Heart versus brown adipose tissue crude mitochondrial fractions in mice (rows 1–200 of 400)

Crude mitochondrial fractions from the hearts and the brown adipose tissue of C3H mice were compared. Heart mitochondria are built to make ATP for contraction. Brown fat mitochondria dissipate the proton gradient as heat through uncoupling protein 1. Spectra were matched only against a catalogue of known mitochondrial proteins (MitoCarta 2.0).

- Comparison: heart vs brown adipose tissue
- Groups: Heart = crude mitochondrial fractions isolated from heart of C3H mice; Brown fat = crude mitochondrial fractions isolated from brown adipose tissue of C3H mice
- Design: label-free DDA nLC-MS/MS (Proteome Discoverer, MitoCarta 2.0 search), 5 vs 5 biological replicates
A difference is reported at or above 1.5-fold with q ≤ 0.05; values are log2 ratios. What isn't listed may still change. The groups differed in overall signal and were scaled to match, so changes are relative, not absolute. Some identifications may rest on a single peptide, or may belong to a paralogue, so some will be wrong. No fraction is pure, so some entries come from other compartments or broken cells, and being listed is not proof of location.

Of 728 proteins compared, 200 were higher and 200 lower in “Heart” than in “Brown fat”.

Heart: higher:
- NP_032736 — +7.9, 5/5 agree
- Cox6a2 Cytochrome c oxidase subunit 6A2, mitochondrial — +7.9, 5/5 agree
- Ckmt2 Creatine kinase S-type, mitochondrial — +7.4, 5/5 agree
- Slc25a13 Electrogenic aspartate/glutamate antiporter SLC25A13, mitochondrial — +7.2, 5/5 agree
- NP_001074599 GeneID:239017 Ogdhl — +7.1, 5/5 agree
- Got2 Aspartate aminotransferase, mitochondrial — +6.0, 5/5 agree
- Pdp1 [Pyruvate dehydrogenase [acetyl-transferring]]-phosphatase 1, mitochondrial — +4.9, 5/5 agree
- Atp5mf ATP synthase F(0) complex subunit f, mitochondrial — +4.4, 5/5 agree
- Oma1 Metalloendopeptidase OMA1, mitochondrial — +4.3, 5/5 agree
- Atp5pf ATP synthase peripheral stalk subunit F6, mitochondrial — +4.2, 5/5 agree
- Aldh1b1 Aldehyde dehydrogenase X, mitochondrial — +4.1, 5/5 agree
- Slc25a4 ADP/ATP translocase 1 — +3.9, 5/5 agree
- NP_001185927 — +3.9, 5/5 agree
- Atp5po ATP synthase peripheral stalk subunit OSCP, mitochondrial — +3.8, 5/5 agree
- Cox7a1 Cytochrome c oxidase subunit 7A1, mitochondrial — +3.8, 5/5 agree
- Atp5f1b ATP synthase F(1) complex catalytic subunit beta, mitochondrial — +3.7, 5/5 agree
- Atp5mg ATP synthase F(0) complex subunit g, mitochondrial — +3.7, 5/5 agree
- Slc25a12 Electrogenic aspartate/glutamate antiporter SLC25A12, mitochondrial — +3.6, 5/5 agree
- Cpox Oxygen-dependent coproporphyrinogen-III oxidase, mitochondrial — +3.6, 5/5 agree
- Atp5f1c ATP synthase F(1) complex subunit gamma, mitochondrial — +3.6, 5/5 agree
- Atp5pd ATP synthase peripheral stalk subunit d, mitochondrial — +3.6, 5/5 agree
- Mgst3 Glutathione S-transferase 3, mitochondrial — +3.5, 4/5 agree
- Dut Deoxyuridine 5'-triphosphate nucleotidohydrolase — +3.5, 5/5 agree
- Mtatp8 ATP synthase F(0) complex subunit 8 — +3.4, 5/5 agree
- Atp5me ATP synthase F(0) complex subunit e, mitochondrial — +3.3, 5/5 agree
- Atp5f1a ATP synthase F(1) complex subunit alpha, mitochondrial — +3.3, 5/5 agree
- Atp5pb ATP synthase peripheral stalk subunit b, mitochondrial — +3.2, 5/5 agree
- Atp5mk ATP synthase F(0) complex subunit k, mitochondrial — +3.0, 3/3 agree
- Atp5mj ATP synthase F(0) complex subunit j, mitochondrial — +3.0, 5/5 agree
- Atp5f1d ATP synthase F(1) complex subunit delta, mitochondrial — +3.0, 5/5 agree
- Cox8b Cytochrome c oxidase subunit 8B, mitochondrial — +2.9, 5/5 agree
- Idh2 Isocitrate dehydrogenase [NADP], mitochondrial — +2.8, 5/5 agree
- mt-Nd2 NADH-ubiquinone oxidoreductase chain 2 — +2.8, 5/5 agree
- Ndufb7 NADH dehydrogenase [ubiquinone] 1 beta subcomplex subunit 7 — +2.8, 5/5 agree
- Atp5f1e ATP synthase F(1) complex subunit epsilon, mitochondrial — +2.8, 5/5 agree
- NP_032121 — +2.7, 5/5 agree
- NP_001164983 GeneID:380698 Obscn — +2.7, 5/5 agree
- Pptc7 Protein phosphatase PTC7 homolog — +2.7, 5/5 agree
- Oxct1 Succinyl-CoA:3-ketoacid coenzyme A transferase 1, mitochondrial — +2.7, 5/5 agree
- Ndufb9 NADH dehydrogenase [ubiquinone] 1 beta subcomplex subunit 9 — +2.7, 5/5 agree
- Gk Glycerol kinase — +2.6, 5/5 agree
- Slc25a29 Mitochondrial basic amino acids transporter — +2.6, 5/5 agree
- Sardh Sarcosine dehydrogenase, mitochondrial — +2.6, 5/5 agree
- Acsm5 Acyl-coenzyme A synthetase ACSM5, mitochondrial — +2.6, 5/5 agree
- Ndufa4 Cytochrome c oxidase subunit NDUFA4 — +2.6, 5/5 agree
- Mthfd1 C-1-tetrahydrofolate synthase, cytoplasmic — +2.5, 5/5 agree
- Sfxn3 Sideroflexin-3 — +2.5, 5/5 agree
- Cox6b1 Cytochrome c oxidase subunit 6B1 — +2.5, 5/5 agree
- Pyurf Protein preY, mitochondrial — +2.4, 4/4 agree
- Mrpl48 Large ribosomal subunit protein mL48 — +2.4, 5/5 agree
- Nt5dc3 5'-nucleotidase domain-containing protein 3 — +2.4, 4/4 agree
- Ndufv3 NADH dehydrogenase [ubiquinone] flavoprotein 3, mitochondrial — +2.4, 5/5 agree
- Cox7c Cytochrome c oxidase subunit 7C, mitochondrial — +2.3, 5/5 agree
- Slc25a11 Mitochondrial 2-oxoglutarate/malate carrier protein — +2.3, 5/5 agree
- Endog Endonuclease G, mitochondrial — +2.3, 5/5 agree
- Ndufa6 NADH dehydrogenase [ubiquinone] 1 alpha subcomplex subunit 6 — +2.3, 5/5 agree
- Slc25a3 Solute carrier family 25 member 3 — +2.2, 5/5 agree
- Spryd4 SPRY domain-containing protein 4 — +2.2, 4/5 agree
- Acot13 Acyl-coenzyme A thioesterase 13 — +2.2, 5/5 agree
- Dcakd Dephospho-CoA kinase domain-containing protein — +2.2, 5/5 agree
- Ndufa3 NADH dehydrogenase [ubiquinone] 1 alpha subcomplex subunit 3 — +2.2, 5/5 agree
- Ppif Peptidyl-prolyl cis-trans isomerase F, mitochondrial — +2.1, 5/5 agree
- Ndufa12 NADH dehydrogenase [ubiquinone] 1 alpha subcomplex subunit 12 — +2.1, 5/5 agree
- Cox6c Cytochrome c oxidase subunit 6C — +2.1, 5/5 agree
- Ndufb6 NADH dehydrogenase [ubiquinone] 1 beta subcomplex subunit 6 — +2.1, 5/5 agree
- Tmem65 Transmembrane protein 65 — +2.1, 5/5 agree
- Mtco2 Cytochrome c oxidase subunit 2 — +2.1, 4/5 agree
- Mtnd4 NADH-ubiquinone oxidoreductase chain 4 — +2.1, 4/5 agree
- Sod1 Superoxide dismutase [Cu-Zn] — +2.1, 5/5 agree
- Aldh7a1 Alpha-aminoadipic semialdehyde dehydrogenase — +2.0, 5/5 agree
- Mrrf Ribosome-recycling factor, mitochondrial — +2.0, 5/5 agree
- Ndufs4 NADH dehydrogenase [ubiquinone] iron-sulfur protein 4, mitochondrial — +2.0, 5/5 agree
- Ndufs7 NADH dehydrogenase [ubiquinone] iron-sulfur protein 7, mitochondrial — +2.0, 5/5 agree
- NP_034072 — +2.0, 5/5 agree
- Atad1 Outer mitochondrial transmembrane helix translocase — +2.0, 5/5 agree
- Abat 4-aminobutyrate aminotransferase, mitochondrial — +1.9, 5/5 agree
- Ndufs5 NADH dehydrogenase [ubiquinone] iron-sulfur protein 5 — +1.9, 5/5 agree
- Gatm Glycine amidinotransferase, mitochondrial — +1.9, 5/5 agree
- Sccpdh Saccharopine dehydrogenase-like oxidoreductase — +1.9, 5/5 agree
- NP_898911 — +1.9, 5/5 agree
- Acsm2 Acyl-coenzyme A synthetase ACSM2, mitochondrial — +1.9, 5/5 agree
- Ndufv2 NADH dehydrogenase [ubiquinone] flavoprotein 2, mitochondrial — +1.9, 5/5 agree
- Acss1 Acetyl-coenzyme A synthetase 2-like, mitochondrial — +1.9, 5/5 agree
- NP_081520 GeneID:69875 Ndufa11 — +1.8, 5/5 agree
- Ndufv1 NADH dehydrogenase [ubiquinone] flavoprotein 1, mitochondrial — +1.8, 5/5 agree
- Cox4i1 Cytochrome c oxidase subunit 4 isoform 1, mitochondrial — +1.8, 5/5 agree
- Vdac1 Non-selective voltage-gated ion channel VDAC1 — +1.8, 5/5 agree
- Cps1 Carbamoyl-phosphate synthase [ammonia], mitochondrial — +1.8, 5/5 agree
- Ndufb5 NADH dehydrogenase [ubiquinone] 1 beta subcomplex subunit 5, mitochondrial — +1.8, 5/5 agree
- Cpt1a Carnitine O-palmitoyltransferase 1, liver isoform — +1.8, 5/5 agree
- Bcat2 Branched-chain-amino-acid aminotransferase, mitochondrial — +1.8, 5/5 agree
- Fundc2 FUN14 domain-containing protein 2 — +1.8, 5/5 agree
- Ndufb4 NADH dehydrogenase [ubiquinone] 1 beta subcomplex subunit 4 — +1.8, 5/5 agree
- Abhd10 Palmitoyl-protein thioesterase ABHD10, mitochondrial — +1.8, 5/5 agree
- Ndufa13 NADH dehydrogenase [ubiquinone] 1 alpha subcomplex subunit 13 — +1.8, 5/5 agree
- Ndufa2 NADH dehydrogenase [ubiquinone] 1 alpha subcomplex subunit 2 — +1.7, 5/5 agree
- Mterf2 Transcription termination factor 2, mitochondrial — +1.7, 5/5 agree

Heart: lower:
- Letmd1 LETM1 domain-containing protein 1 — -7.7, 5/5 agree
- Slc25a1 Tricarboxylate transport protein, mitochondrial — -7.5, 5/5 agree
- NP_001186225 — -6.9, 5/5 agree
- Ucp1 Mitochondrial brown fat uncoupling protein 1 — -6.5, 5/5 agree
- Vdac3 Non-selective voltage-gated ion channel VDAC3 — -6.0, 3/3 agree
- Mgst1 Microsomal glutathione S-transferase 1 — -5.4, 5/5 agree
- Fasn Fatty acid synthase — -5.2, 5/5 agree
- Sfxn5 Sideroflexin-5 — -5.1, 3/3 agree
- Immt MICOS complex subunit Mic60 — -4.8, 5/5 agree
- NP_082172 GeneID:71743 Coasy — -4.8, 5/5 agree
- Crls1 Cardiolipin synthase (CMP-forming) — -4.6, 5/5 agree
- Slc25a35 Solute carrier family 25 member 35 — -4.4, 3/3 agree
- Rida 2-iminobutanoate/2-iminopropanoate deaminase — -4.2, 5/5 agree
- Rmdn3 Regulator of microtubule dynamics protein 3 — -4.2, 5/5 agree
- NP_001156418 — -4.2, 5/5 agree
- Echdc1 Ethylmalonyl-CoA decarboxylase — -4.1, 5/5 agree
- Tkt Transketolase — -4.1, 5/5 agree
- Nipsnap1 Protein NipSnap homolog 1 — -3.9, 5/5 agree
- Sfxn1 Sideroflexin-1 — -3.8, 5/5 agree
- Prxl2a Peroxiredoxin-like 2A — -3.8, 5/5 agree
- Pdp2 [Pyruvate dehydrogenase [acetyl-transferring]]-phosphatase 2, mitochondrial — -3.7, 5/5 agree
- NP_001033088 — -3.7, 5/5 agree
- NP_038659 — -3.4, 5/5 agree
- Rab5if GEL complex subunit OPTI — -3.4, 3/3 agree
- Mrps14 Small ribosomal subunit protein uS14m — -3.4, 4/4 agree
- Acss3 Acyl-CoA synthetase short-chain family member 3, mitochondrial — -3.2, 4/4 agree
- Aldh9a1 4-trimethylaminobutyraldehyde dehydrogenase — -3.2, 5/5 agree
- Cryzl2 Quinone oxidoreductase-like protein 2 — -3.1, 5/5 agree
- Mrs2 Magnesium transporter MRS2 homolog, mitochondrial — -3.1, 3/3 agree
- Mecr Enoyl-[acyl-carrier-protein] reductase, mitochondrial — -3.0, 5/5 agree
- Nudt13 NAD(P)H pyrophosphatase NUDT13, mitochondrial — -2.9, 2/2 agree
- Rmnd1 Required for meiotic nuclear division protein 1 homolog — -2.9, 2/2 agree
- Cyp27a1 Sterol 26-hydroxylase, mitochondrial — -2.8, 5/5 agree
- Dnajc15 DnaJ homolog subfamily C member 15 — -2.8, 4/4 agree
- Armc10 Armadillo repeat-containing protein 10 — -2.7, 3/3 agree
- Cyb5b Cytochrome b5 type B — -2.7, 5/5 agree
- Lipt1 Lipoyl amidotransferase LIPT1, mitochondrial — -2.7, 4/4 agree
- Comtd1 Catechol O-methyltransferase domain-containing protein 1 — -2.5, 3/3 agree
- Gpi Glucose-6-phosphate isomerase — -2.5, 2/2 agree
- Ucp3 Putative mitochondrial transporter UCP3 — -2.4, 5/5 agree
- Ptrh2 Peptidyl-tRNA hydrolase 2, mitochondrial — -2.4, 5/5 agree
- Pycr2 Pyrroline-5-carboxylate reductase 2 — -2.3, 2/2 agree
- Acaca Acetyl-CoA carboxylase 1 — -2.3, 5/5 agree
- NP_084363 GeneID:78330 Ndufv3 — -2.2, 5/5 agree
- Atpaf2 ATP synthase mitochondrial F1 complex assembly factor 2 — -2.2, 5/5 agree
- Tdrkh Tudor and KH domain-containing protein — -2.2, 3/3 agree
- Qdpr Dihydropteridine reductase — -2.2, 5/5 agree
- NP_001140162 — -2.1, 4/4 agree
- Mtpap Poly(A) RNA polymerase, mitochondrial — -2.1, 5/5 agree
- Agmat Guanidino acid hydrolase, mitochondrial — -2.0, 5/5 agree
- Pisd Phosphatidylserine decarboxylase proenzyme, mitochondrial — -2.0, 5/5 agree
- Tst Thiosulfate sulfurtransferase — -2.0, 5/5 agree
- Hebp1 Heme-binding protein 1 — -1.9, 5/5 agree
- NP_112419 — -1.9, 4/4 agree
- Emc2 ER membrane protein complex subunit 2 — -1.9, 5/5 agree
- Immp2l Mitochondrial inner membrane protease subunit 2 — -1.9, 5/5 agree
- Pdpr Pyruvate dehydrogenase phosphatase regulatory subunit, mitochondrial — -1.8, 5/5 agree
- Nit1 Deaminated glutathione amidase — -1.8, 5/5 agree
- Cyb5a Cytochrome b5 — -1.7, 5/5 agree
- Cyb5r3 NADH-cytochrome b5 reductase 3 — -1.7, 5/5 agree
- Chchd6 MICOS complex subunit Mic25 — -1.7, 5/5 agree
- Acsf3 Malonate--CoA ligase ACSF3, mitochondrial — -1.7, 5/5 agree
- Mrps24 Small ribosomal subunit protein uS3m — -1.7, 5/5 agree
- Slc25a20 Mitochondrial carnitine/acylcarnitine carrier protein — -1.7, 5/5 agree
- Gpam Glycerol-3-phosphate acyltransferase 1, mitochondrial — -1.7, 4/4 agree
- Slc25a16 Solute carrier family 25 member 16 — -1.6, 3/3 agree
- Gpx1 Glutathione peroxidase 1 — -1.6, 5/5 agree
- Gldc Glycine dehydrogenase (decarboxylating), mitochondrial — -1.5, 4/5 agree
- Mipep Mitochondrial intermediate peptidase — -1.5, 5/5 agree
- Oxsm 3-oxoacyl-[acyl-carrier-protein] synthase, mitochondrial — -1.5, 5/5 agree
- Rmdn1 Regulator of microtubule dynamics protein 1 — -1.5, 5/5 agree
- Mrps25 Small ribosomal subunit protein mS25 — -1.4, 5/5 agree
- Mrps31 Small ribosomal subunit protein mS31 — -1.4, 5/5 agree
- Mrps6 Small ribosomal subunit protein bS6m — -1.4, 5/5 agree
- Mcu Calcium uniporter protein, mitochondrial — -1.4, 5/5 agree
- Hoga1 4-hydroxy-2-oxoglutarate aldolase, mitochondrial — -1.4, 5/5 agree
- Mrps26 Small ribosomal subunit protein mS26 — -1.4, 5/5 agree
- Stoml2 Stomatin-like protein 2, mitochondrial — -1.4, 5/5 agree
- Dhrs7b Dehydrogenase/reductase SDR family member 7B — -1.4, 5/5 agree
- Letm1 Mitochondrial proton/calcium exchanger protein — -1.4, 5/5 agree
- Gpx4 Phospholipid hydroperoxide glutathione peroxidase GPX4 — -1.4, 5/5 agree
- Hdhd3 Haloacid dehalogenase-like hydrolase domain-containing protein 3 — -1.4, 5/5 agree
- Coa3 Cytochrome c oxidase assembly factor 3 homolog, mitochondrial — -1.4, 5/5 agree
- Rdh11 Retinol dehydrogenase 11 — -1.4, 4/5 agree
- Sugct Succinyl-CoA:glutarate CoA-transferase — -1.4, 5/5 agree
- Acaa1b 3-ketoacyl-CoA thiolase B, peroxisomal — -1.4, 5/5 agree
- Pcca Propionyl-CoA carboxylase alpha chain, mitochondrial — -1.4, 5/5 agree
- Mrps22 Small ribosomal subunit protein mS22 — -1.3, 5/5 agree
- Mtg1 Mitochondrial ribosome-associated GTPase 1 — -1.3, 4/4 agree
- Slc16a1 Monocarboxylate transporter 1 — -1.3, 5/5 agree
- Hk2 Hexokinase-2 — -1.3, 5/5 agree
- Ptpmt1 Phosphatidylglycerophosphatase and protein-tyrosine phosphatase 1 — -1.3, 5/5 agree
- Mtarc2 Mitochondrial amidoxime reducing component 2 — -1.3, 5/5 agree
- NP_038632 — -1.3, 5/5 agree
- Slc25a42 Mitochondrial coenzyme A transporter SLC25A42 — -1.3, 5/5 agree
- Mrps9 Small ribosomal subunit protein uS9m — -1.3, 5/5 agree

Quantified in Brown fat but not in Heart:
- Slc25a32 Solute carrier family 25 member 32 — 5/5 replicates
- Lyplal1 Lysophospholipase-like protein 1 — 5/5 replicates
- Maoa Amine oxidase [flavin-containing] A — 5/5 replicates
- Fdx2 Ferredoxin-2, mitochondrial — 5/5 replicates
- Slc25a23 Mitochondrial adenyl nucleotide antiporter SLC25A23 — 5/5 replicates
- Ndufaf7 Protein arginine methyltransferase NDUFAF7, mitochondrial — 5/5 replicates
- Slc25a45 Solute carrier family 25 member 45 — 4/5 replicates

Heart fractions are richer in muscle-type isoforms (Cox6a2, Cox7a1, Ckmt2, Slc25a4) and in many ATP synthase subunits, consistent with the low ATP synthase content of brown fat mitochondria. Brown fat fractions are richer in Ucp1 and Letmd1, and in the lipogenic proteins Slc25a1 (the citrate carrier) and Fasn.